# Rhizobium favelukesii metH 5-methyltetrahydrofolate-homocysteinemethyltransferase

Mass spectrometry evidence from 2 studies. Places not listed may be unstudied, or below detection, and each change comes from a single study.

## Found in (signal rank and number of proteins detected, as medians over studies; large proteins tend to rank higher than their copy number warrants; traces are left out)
* cultured cells | no. 790 of 3300 (1 study)

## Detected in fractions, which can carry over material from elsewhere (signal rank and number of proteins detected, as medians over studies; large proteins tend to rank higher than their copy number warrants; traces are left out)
* cultured cells, membranes | no. 130 of 2800 (1 study)
* cultured cells, cytosol | no. 190 of 1800 (1 study)